Title: Ephx2 Bifunctional epoxide hydrolase 2 in Mus musculus

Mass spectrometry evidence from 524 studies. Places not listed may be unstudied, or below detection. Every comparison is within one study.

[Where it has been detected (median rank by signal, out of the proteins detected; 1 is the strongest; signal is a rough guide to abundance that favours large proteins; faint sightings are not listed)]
- granulosa cells	#29 of 3200 (1 study)
- liver	#86 of 4300 (99 studies, middle half 58 to 160)
- ovary	#120 of 6900 (2 studies, 73 to 170)
- gonadal adipose tissue	#120 of 6400 (1 study)
- hepatocytes	#110 of 3900 (5 studies, 50 to 520)
- adipose tissue	#170 of 6500 (1 study)
- subcutaneous white adipose tissue	#160 of 6100 (3 studies, 140 to 360)
- left ventricle	#200 of 4600 (7 studies, 71 to 300)
- primary hepatocytes	#220 of 4900 (2 studies, 120 to 330)
- heart infarct border zone	#170 of 2900 (1 study)
- gonadal white adipocytes	#280 of 7600 (1 study)
- subcutaneous adipose tissue	#260 of 6200 (2 studies, 130 to 390)
- right ventricle	#230 of 4800 (4 studies, 170 to 290)
- left atrium	#260 of 5300 (2 studies, 220 to 290)
- epididymal white adipose tissue	#250 of 4800 (5 studies, 180 to 470)
- kidney (Mus musculus with Mouse kidney parvovirus)	#170 of 2100 (1 study)
- right atrium	#290 of 5500 (2 studies, 230 to 360)
- kidney	#290 of 4600 (29 studies, middle half 140 to 360)
- kidney tubules	#350 of 6100 (2 studies, 350 to 360)
- heart	#270 of 3400 (38 studies, middle half 210 to 370)
- kidney cortex	#190 of 1700 (2 studies, 58 to 330)
- visceral adipose tissue	#370 of 6300 (2 studies, 160 to 590)
- brown adipose tissue	#300 of 3800 (12 studies, middle half 170 to 340)
- heart left ventricle	#250 of 2500 (8 studies, middle half 180 to 320)
- cardiomyocytes	#200 of 1600 (4 studies, 160 to 310)
- muscle-tendon junction	#390 of 3400 (1 study)
- lung fibroblasts	#590 of 7100 (1 study)
- intestine	#570 of 6000 (4 studies, 430 to 970)
- tendon	#480 of 3600 (1 study)
- soleus muscle	#510 of 3500 (8 studies, middle half 420 to 600)
- lens fiber cells	#440 of 2300 (1 study)
- diaphragm	#780 of 6100 (1 study)
- rectus femoris muscle	#520 of 2700 (1 study)
- skeletal muscle fibers	#440 of 1800 (1 study)
- peripheral nerve	#570 of 2900 (1 study)
- glomeruli	#1100 of 9700 (1 study)
- small intestine	#800 of 5200 (3 studies, 59 to 840)
- iKras PDAC cells	#840 of 5100 (1 study)
- forebrain	#1000 of 7600 (1 study)
- jejunum	#800 of 4500 (4 studies, 180 to 1200)
- gastric epithelial cells	#810 of 4400 (1 study)
- urine	#550 of 2000 (1 study)
- gonadal white adipose tissue	#400 of 1000 (1 study)
- stomach	#1100 of 7700 (3 studies, 800 to 2100)
- pluripotent stem cells	#1100 of 7000 (1 study)
- sperm	#830 of 4200 (3 studies, 590 to 1600)
- abscess interface (Mus musculus with Staphylococcus aureus)	#670 of 2200 (1 study)
- thoracic aorta	#970 of 4400 (2 studies, 370 to 1600)
- skeletal muscle	#840 of 3200 (14 studies, middle half 580 to 1000)
- gastrocnemius muscle	#860 of 3400 (5 studies, 600 to 1500)
- small intestine epithelium	#970 of 4200 (2 studies, 660 to 1300)
- gastruloids	#1100 of 5000 (1 study)
- triceps brachii muscle	#690 of 2000 (1 study)
- neural retina	#1200 of 6200 (2 studies, 1200 to 1300)
- extensor digitorum longus muscle	#980 of 3400 (2 studies, 760 to 1200)
- liver sinusoidal endothelial cells	#1400 of 6500 (1 study)
- muscle	#1000 of 3500 (1 study)
- tear fluid	#640 of 1300 (2 studies, 370 to 920)
- olfactory bulb	#1000 of 3200 (2 studies, 660 to 1400)
- lacrimal gland	#700 of 1500 (1 study)
- nucleus pulposus	#1200 of 4300 (1 study)
- AML12 cells	#1400 of 5800 (2 studies, 1300 to 1500)
- cecum	#1300 of 4200 (1 study)
- retina	#1100 of 3100 (15 studies, middle half 940 to 1500)
- quadriceps muscle	#1100 of 3100 (3 studies, 570 to 1600)
- ileum	#1600 of 6100 (1 study)
- kidney glomerulus	#1900 of 8800 (1 study)
- aorta	#1200 of 3600 (5 studies, 840 to 1700)
- large intestine	#1700 of 7300 (1 study)
- cone photoreceptors	#700 of 1100 (1 study)
- nucleus accumbens	#1300 of 3600 (2 studies, 1200 to 1300)
- cerebrospinal fluid	#1100 of 2800 (1 study)
- mammary xenograft tumor (Homo sapiens with Mus musculus)	#1900 of 8100 (1 study)
- glomerulus	#1400 of 4200 (5 studies, 420 to 2600)
- kidney abscess (Mus musculus with Staphylococcus aureus)	#970 of 2100 (1 study)
- 3T3-L1 adipocytes	#1200 of 3000 (1 study)
- striatum	#1500 of 5100 (7 studies, 1000 to 2400)
- prefrontal cortex	#1700 of 5600 (4 studies, 800 to 2600)
- aortic arch	#1000 of 1900 (2 studies, 640 to 1400)
- submandibular gland	#1400 of 3900 (1 study)
- renal proximal tubule cells	#1000 of 2000 (1 study)
- osteoclasts	#1400 of 3400 (1 study)
- proximal colon	#1800 of 5900 (1 study)
- corpus callosum	#1700 of 5100 (2 studies, 1500 to 1800)
- lung adenocarcinoma cells	#1800 of 5500 (1 study)
- skin	#1800 of 5400 (2 studies, 1400 to 2200)
- cerebral cortex	#1800 of 5600 (12 studies, middle half 1400 to 2300)
- frontal cortex	#1600 of 4200 (1 study)
- CGR8 cells	#2000 of 6000 (1 study)
- cortex	#1600 of 4200 (3 studies, 1200 to 1700)
- cardiac endothelial cells	#1200 of 2100 (1 study)
- brain	#1800 of 5000 (38 studies, middle half 1300 to 2200)
- astrocytes	#2100 of 6800 (2 studies, 820 to 3400)
- hippocampus	#1700 of 4500 (31 studies, middle half 1500 to 2300)
- dentate gyrus	#1600 of 3800 (2 studies, 1600 to 1700)
- podocytes	#1600 of 3500 (1 study)
- intestinal organoids	#1900 of 5300 (2 studies, 1100 to 2800)
- peritoneal mast cells	#1800 of 4700 (1 study)
- hippocampal CA pyramidal cell layer	#1600 of 3800 (1 study)
- midbrain	#1900 of 5100 (1 study)
- liver-recruited macrophages	#1800 of 4600 (1 study)
- flexor digitorum brevis muscle	#1100 of 1700 (1 study)
- dentate gyrus granule cell layer	#1700 of 3700 (1 study)
- lens	#1600 of 3100 (2 studies, 1000 to 2100)
- tibialis anterior muscle	#1300 of 2000 (3 studies, 1200 to 1900)
- embryonic stem cells	#2100 of 5000 (20 studies, middle half 1500 to 3000)
- sciatic nerve	#2400 of 6400 (5 studies, 590 to 2500)
- distal colon	#2300 of 6000 (1 study)
- reprogrammed hepatocytes	#1900 of 3800 (1 study)
- mini-oocytes	#2400 of 6000 (1 study)
- sublingual gland	#1900 of 3900 (1 study)
- colon epithelial cells	#2600 of 6800 (3 studies, 2500 to 3100)
- spleen	#2800 of 7800 (8 studies, middle half 2600 to 3300)
- hypothalamus	#2500 of 6300 (5 studies, 2200 to 3300)
- medial prefrontal cortex	#1600 of 2400 (1 study)
- dorsal root ganglion	#2900 of 7900 (3 studies, 1900 to 3000)
- intestinal epithelial cells	#2800 of 7300 (1 study)
- cerebellum	#2500 of 5500 (5 studies, 1900 to 4300)
- bone marrow	#3000 of 7600 (2 studies, 2800 to 3200)
- cardiac outflow tract	#2700 of 6200 (1 study)
- cortical cultures	#2300 of 4200 (1 study)
- circle of Willis	#2200 of 4000 (1 study)
- thalamus	#3300 of 8800 (1 study)
- spermatogonia	#3000 of 7300 (1 study)
- cortical cultures (Mus musculus with Human alphaherpesvirus 1)	#2300 of 4100 (1 study)
- cortical astrocytes	#2900 of 6500 (1 study)
- thymus	#3200 of 7900 (2 studies, 2400 to 4100)
- spinal cord	#2600 of 5300 (2 studies, 2200 to 3000)
- spinal cord stem cell cultures	#2600 of 4900 (1 study)
- brain endothelial cells	#2600 of 4900 (4 studies, 2100 to 2900)
- back skin	#2200 of 3600 (1 study)
- intestinal crypts	#2400 of 4100 (1 study)
- full-grown oocytes	#2200 of 3400 (1 study)
- colon	#3400 of 7500 (5 studies, 1600 to 5000)
- lung	#3200 of 6300 (7 studies, 1600 to 4900)
- pericytes	#2900 of 5000 (1 study)
- pancreatic islets	#3100 of 5500 (1 study)
- cortico-hippocampal neurons	#2600 of 3800 (1 study)
- cortical GFP-negative cells	#2900 of 4700 (1 study)
- neuroblastoma tumor	#3900 of 8200 (2 studies, 2700 to 5200)
- colon epithelium (Mus musculus with Citrobacter rodentium)	#3400 of 6300 (1 study)
- hippocampal graft (Homo sapiens with Mus musculus)	#3800 of 7600 (1 study)
- pancreas	#3900 of 7400 (2 studies, 2600 to 5300)
- hippocampal neurons	#3900 of 7300 (2 studies, 3800 to 4000)
- calvarial osteoblasts	#3300 of 4800 (1 study)
- blood myeloid cells	#3700 of 6000 (1 study)
- embryonic fibroblasts	#4500 of 7800 (4 studies, 1600 to 5800)
- NIH-3T3 cells	#4200 of 6800 (1 study)
- microglia	#4700 of 8300 (2 studies)
- testis	#4700 of 8400 (3 studies, 3900 to 4900)
- Hepa 1-6 cells	#4600 of 7800 (1 study)
- spinal cord macrophages	#5000 of 8400 (1 study)

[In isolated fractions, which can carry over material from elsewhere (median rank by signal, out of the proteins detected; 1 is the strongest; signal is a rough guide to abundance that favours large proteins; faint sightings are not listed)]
- liver, extracellular vesicles	#30 of 1400 (1 study)
- liver, mitochondria	#36 of 1600 (9 studies, middle half 29 to 95)
- liver, cytoplasm	#88 of 6600 (1 study)
- primary hepatocytes, insoluble fraction	#61 of 2200 (1 study)
- liver, membranes	#78 of 3500 (1 study)
- liver, nuclear extract	#140 of 6500 (1 study)
- liver, post-nuclear supernatant	#140 of 3800 (1 study)
- gonadal white adipocytes, culture medium	#250 of 6900 (1 study)
- kidney, extracted fraction	#150 of 2300 (1 study)
- hepatocytes, culture medium	#120 of 1400 (1 study)
- intestinal organoids, mitochondria	#180 of 2700 (1 study)
- kidney, nuclear extract	#350 of 7200 (1 study)
- kidney, mitochondria	#170 of 1100 (2 studies, 65 to 280)
- gastrocnemius muscle, soluble fraction	#340 of 4300 (1 study)
- brown adipose tissue, mitochondria	#170 of 1100 (7 studies, 120 to 320)
- heart left ventricle, soluble fraction	#370 of 3800 (1 study)
- heart, membranes	#400 of 3800 (2 studies, 230 to 570)
- liver, extracellular matrix	#460 of 2800 (1 study)
- primary hepatocytes, culture medium	#460 of 2900 (1 study)
- kidney tubular epithelial cells, mitochondria	#340 of 1400 (1 study)
- heart, mitochondria	#350 of 1400 (7 studies, 140 to 570)
- liver, nucleus	#520 of 2800 (1 study)
- heart, decellularized extracellular matrix	#660 of 2600 (1 study)
- embryonic stem cells, chromatin	#1200 of 7900 (1 study)
- cerebral cortex, synaptoneurosomes	#1600 of 8600 (1 study)
- hippocampus, cytosol	#1600 of 7800 (1 study)
- stem cells, chromatin	#1400 of 4600 (1 study)
- cerebral cortex, cytosol	#1800 of 8200 (1 study)
- brain microvessels, microvascular fragments	#2000 of 9100 (1 study)
- striatum, synaptosomes	#1900 of 7800 (1 study)
- cerebral cortex, synaptosomes	#2000 of 8100 (1 study)

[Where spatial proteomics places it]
- cytoplasm	liver

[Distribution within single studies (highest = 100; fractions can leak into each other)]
- liver mitochondria 100, kidney mitochondria 44, brown adipose tissue mitochondria 7, heart mitochondria 4
- right ventricle 100, left ventricle 97, left atrium 32, right atrium 26
- podocytes 100, mesangial cells 16, glomerular endothelial cells 14
- liver 100, kidney 71, heart 60, lung 48, down to spleen 38
- liver 100, kidney 52, brain 15
- kidney 100
- liver 100, kidney 59, brain 12
- gonadal adipose tissue 100, kidney 88, subcutaneous white adipose tissue 79, heart 71, down to lung 1
- sciatic nerve 100, dorsal root ganglion 62, dorsal spinal cord 42, paw skin 21
- fractions of 4T1 cells: small extracellular vesicles 100, large extracellular vesicles 14, blebbisomes 13

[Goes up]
- high-fat diet vs normal chow diet — aorta arch of adult male Ldlr-/- mice — 1.6x (n=5)
- angiotensin II infusion vs saline — aorta segments of adult male Apoe-/- mice — 1.7x (n=48)
- angiotensin II infusion vs saline — aorta segments of adult male Ldlr-/- mice — 2.1x (n=48)
- voluntary wheel running vs sedentary, female mice at ZT4 — biceps femoris muscle of young mice — 1.5x (n=3)
- 5 days after Trypanosoma brucei brucei infection vs before infection, in haptoglobin-knockout mice — blood plasma of haptoglobin-knockout mice — quantified only in Hp-/-, infected (n=4)
- 4 weeks vs 1 week of age — brain of C57BL/6J mice — 2.9x (n=9)
- cold (6 °C) for 3 days vs thermoneutrality (30 °C) — crude mitochondrial fraction from brown adipose tissue of adult mice — 1.5x (n=3)
- cold (6 °C) for 7 days vs thermoneutrality (30 °C) — crude mitochondrial fraction from brown adipose tissue of adult mice — 1.8x (n=3)
- germ-free vs conventional microbiota — cecum of adult female C57BL/6J mice — 1.8x (n=7)
- serum/LIF steady state vs 2iL ground state — mouse E14Tg2a embryonic stem cells — 1.8x (n=3)
- CHIR99021 only (PD0325901 withdrawn) for 1 day vs 2iL — mouse E14Tg2a embryonic stem cells — 2.5x (n=3)
- CHIR99021 only (PD0325901 withdrawn) for 3 days vs 2iL — mouse E14Tg2a embryonic stem cells — 2.4x (n=3)
- XO vs XX wild type — female 1.8 XX mouse embryonic stem cells — 1.6x (n=6)
- hypoxia (2% O2, 7 days) vs normoxia (20% O2) — mouse E14 embryonic stem cells cultured without feeders — 2.9x (n=2)
- mTOR inhibitor (24 h) vs untreated — mouse E14 embryonic stem cells — 2.3x (n=3)
- mTOR inhibitor (48 h) vs untreated — mouse E14 embryonic stem cells — 3.6x (n=3)
- hymeglusin vs untreated control — mouse small intestinal organoids grown in culture — 1.8x (n=3)
- differentiated enterocyte-like state (Wnt inhibition with IWP-2) vs crypt-like state (Wnt stimulation with CHIR99021) — mini-gut organoids grown from mouse Lgr5+ intestinal stem cells in Matrigel — 32x (n=3)
- differentiated (Wnt inhibition, IWP-2) vs crypt-like (Wnt stimulation, CHIR99021) — mini-gut organoids grown in Matrigel from mouse Lgr5+ intestinal stem cells — 33x (n=3)
- AEP knockout vs wild type — kidney lysosomal fractions of mice — 2.4x (n=3)
- 4 weeks vs 1 week of age — kidney of C57BL/6J mice — 6.7x (n=10)
- high-fat diet and L-NAME vs standard chow diet — left ventricle of adult mice — 1.7x (n=5)
- postnatal day 30 vs postnatal day 1, wild type — whole lenses of postnatal day 30 C57BL/6J mice vs whole lenses of postnatal day 1 C57BL/6J mice — 1.9x (n=3)
- NPLC0393 vs no NPLC0393, both with CCl4 — liver of male C57BL/6 mice — 1.6x (n=3)
- lanifibranor (30 mg/kg, 21 days) vs vehicle — liver of female Lal-/- (lysosomal acid lipase-deficient) mice — 2.8x (n=4)
- APP NL-G-F knock-in vs wild type, 12 months old — CD11b-positive microglia isolated from cerebrum of mice — 2.4x (n=3)
- postnatal day 15 vs day 10 — oocytes isolated from mouse ovaries — 7.2x (n=6)
- beta-cell Vps41 knockout vs floxed control — pancreatic islets of female mice — 4.6x (n=3)
- high-fat diet and L-NAME vs standard chow diet — right ventricle of adult mice — 1.7x (n=4)
- 14-week-old vs 4-week-old females — sciatic nerve of C57BL/6J mice — 1.7x (n=3)
- old vs young — back skin of mice — 1.3x (n=4)
- cligosiban vs vehicle gel, both with imiquimod — back skin of adult mice — 1.6x (n=6)
- cold (5 °C) vs thermoneutral (30 °C), 3 weeks — subcutaneous white adipose tissue of male C57BL/6J mice — 2.2x (n=5)
- smooth muscle-specific LRP1 knockout vs wild type — superior mesenteric artery of 14-week-old mice — 4.2x (n=4)
- Mov10l1 conditional knockout vs littermate control — testes of adult mice — 2.9x (n=5)

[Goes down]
- blastocyst vs full-grown oocyte — blastocysts from C57BL/6J female x PWK/PhJ male mice, cultured in vitro from 8-cell embryos vs full-grown oocytes of C57BL/6J female mice — 2x (n=2)
- wild-type C. rodentium-attached cells (6 dpi) vs uninfected — EpCAM+ colonic epithelial cells sorted from distal colon of C57BL/6 mice — 1.4x (n=3)
- 24 h of epiblast-like cell induction vs untreated — mouse embryonic stem cells (E14TG2a) differentiated towards epiblast-like cells — 1.8x (n=4)
- 48 h of epiblast-like cell induction vs untreated — mouse embryonic stem cells (E14TG2a) differentiated towards epiblast-like cells — 4.4x (n=4)
- 72 h of epiblast-like cell induction vs untreated — mouse embryonic stem cells (E14TG2a) differentiated towards epiblast-like cells — 12x (n=4)
- epiblast-like stem cells (72 h) vs 2iL ground state — mouse E14Tg2a embryonic stem cells — 1.9x (n=3)
- 2iL to serum/LIF for 1 day vs 2iL — mouse E14Tg2a embryonic stem cells — 3.2x (n=3)
- 2iL to serum/LIF for 7 days vs 2iL — mouse E14Tg2a embryonic stem cells — 2.6x (n=3)
- epiblast-like cells (48 h differentiation) vs naive embryonic stem cells, both wild type — epiblast-like cells differentiated for 48 h from mouse J1 embryonic stem cells vs naive mouse J1 embryonic stem cells cultured in 2i/LIF — 5.8x (n=3)
- 4 weeks high-fat diet then 4 weeks chow vs 8 weeks regular chow — epididymal visceral white adipose tissue of mice — 1.6x (n=5)
- muscle-specific Taz knockout vs wild type, both on high-fat diet with fish oil — gastrocnemius muscle of adult male mice — 1.5x (n=4)
- 48 h vs 0 h — mouse embryonic stem cell-derived gastruloids — 1.6x (n=3)
- 72 h vs 0 h — mouse embryonic stem cell-derived gastruloids — 1.7x (n=3)
- 120 h vs 0 h — mouse embryonic stem cell-derived gastruloids — 1.6x (n=3)
- medium from Atg7 knockout adipocytes vs medium from wild type adipocytes, both on high-fat diet — medium conditioned for 24 h by gonadal white adipose tissue adipocytes from high-fat-diet-fed mice — 2.1x (n=4)
- Bud23 knockout (Mck-Cre) vs Cre-negative littermate control — hearts of 26-day-old Bud23 fl/fl mice — 1.7x (n=3)
- AAV wild-type Rbm20 vs PBS, in wild-type mice — hearts of mice — 1.4x (n=4)
- Kras G12D induction (doxycycline 24 h) vs uninduced — RNA-crosslinked protein interface fraction (OOPS) of mouse iKras pancreatic ductal adenocarcinoma cells — 1.7x (n=6)
- high-fat diet-induced obesity vs chow-fed control — inguinal white adipose tissue of adult male C57BL/6J mice — 1.9x (n=5)
- wild-type Citrobacter rodentium infection vs uninfected — intestinal epithelial cells isolated from the colon of mice — 1.6x (n=2)
- unilateral ureteral obstruction vs sham operation — kidney of adult mice — 5.7x (n=5)
- Slc6a6 (TauT) knockout vs wild type — Lin-negative leukemia stem cells sorted from spleens of leukemic mice — 7.8x (n=5)
- DEN-induced tumor vs saline-treated liver — mitochondria isolated from liver of adult C3H/HeJ mice — 3.2x (n=8)
- DEN-induced tumor vs nontumor tissue of DEN-treated mice — mitochondria isolated from liver of adult C3H/HeJ mice — 1.7x (n=9)
- Apc/Smad4 intestinal cancer cachexia vs wild-type littermates, females — liver of C57BL/6N-background mice — 1.8x (n=2)
- Apc/Smad4 intestinal cancer cachexia vs wild-type littermates, males — liver of C57BL/6N-background mice — 2.2x (n=2)
- SEKI melanoma xenograft cachexia vs tumour-free controls, females — liver of BALB/c nude mice — 2x (n=2)
- SEKI melanoma xenograft cachexia vs tumour-free controls, males — liver of BALB/c nude mice — 2.1x (n=2)
- CCl4 vs olive oil control — liver of male C57BL/6 mice — 1.8x (n=3)
- MYC-driven hepatocellular carcinoma (MYC on) vs normal liver (MYC off) — liver of LAP-tTA/tetO-MYC mice — 8.1x (n=9)
- hepatocyte Tsc1 knockout with RagA GTP vs wild type — livers of adult female mice after 24 h fasting — 1.8x (n=4)
- liver-specific Lonp1 knockout vs wild type — liver of mice — 2.5x (n=3)
- C26 tumour-bearing cachexia vs PBS control, both vehicle-treated — liver of adult male CD2F1 mice — 2x (n=4)
- postnatal day 21 vs day 15 — oocytes isolated from mouse ovaries — quantified only in P15 (n=6)
- treated vs untreated — proximal colon of mice — 1.5x (n=8)
- Pkp2 conditional knockout vs control — right ventricle of mice — 1.4x (n=5)
- corneal abrasion (18 h) vs basal, in Pax6+/+ mice — tears of adult female mice — 1.8x (n=5)

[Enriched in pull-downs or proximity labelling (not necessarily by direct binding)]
- astrocyte TurboID pull-down vs tdTomato control pull-down, both PBS-injected — streptavidin pull-downs of biotinylated proteins from cortex of adult mice with astrocyte-specific AAV expression — 4.2x (n=3)
- astrocyte TurboID pull-down vs tdTomato control pull-down, both LPS-injected — streptavidin pull-downs of biotinylated proteins from cortex of adult mice with astrocyte-specific AAV expression — 7.4x (n=3)
- anti-CerS2 immunoprecipitation from wild-type vs CerS2-null liver — anti-CerS2 immunoprecipitates from liver of mice — 2x (n=9)

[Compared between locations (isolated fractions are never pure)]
- isolated brain endothelial cells vs full brain tissue — Mus musculus — 2.8x lower (n=4)
- BFP-positive vs reporter-negative cells — FACS-sorted cells from mouse embryonic stem cell-derived gastruloids — 4.7x higher (n=3)
- RFP-positive vs reporter-negative cells — FACS-sorted cells from mouse embryonic stem cell-derived gastruloids — 4x lower (n=3)
- heart vs brown adipose tissue — Mus musculus mitochondria — 1.7x lower (n=5)
- heart vs skeletal muscle — Mus musculus — 1.4x higher (n=4)
- kidney vs liver — Mus musculus mitochondria — 2.3x lower (n=5)
- kidney vs brain — Mus musculus — 3.6x higher (n=2)
- kidney vs brain — Mus musculus — 5x higher (n=2)
- kidney vs liver, ZT4 — Mus musculus nuclear extract — 2.6x lower (n=3)
- kidney vs liver, ZT10 — Mus musculus nuclear extract — 4.4x lower (n=3)
- abscess vs cortex, 4 days post infection — Mus musculus — 5.7x lower (n=3)
- left atrium vs left ventricle — heart tissue of mice — 3x lower (n=3)
- Lgr5-high cells vs Lgr5-low cells — Mus musculus — 2.8x lower (n=12)
- liver vs heart — Mus musculus mitochondria — 27x higher (n=5)
- liver vs kidney — Mus musculus — 1.4x higher (n=4)
- liver vs brain — Mus musculus — 6.9x higher (n=2)
- pericentric heterochromatin vs whole nuclei, liver — Mus musculus liver — 34x lower (n=3)
- liver vs brain — Mus musculus — 8.5x higher (n=2)
- lung vs liver, ZT7 — Mus musculus nuclear extract — 140x lower (n=3)
- lung vs liver, ZT10 — Mus musculus nuclear extract — 150x lower (n=3)
- podocytes vs endothelial cells — Mus musculus — 6.9x higher (n=5)
- right atrium vs right ventricle — heart tissue of mice — 3.8x lower (n=3)
- epithelial cell-enriched fraction vs whole jejunum tissue — Mus musculus — 1.5x higher (n=9)

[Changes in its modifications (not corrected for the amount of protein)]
- S368 phosphorylation (P34914): long-acting glucagon analogue vs vehicle, chow diet — liver of mice — 2x lower (n=4)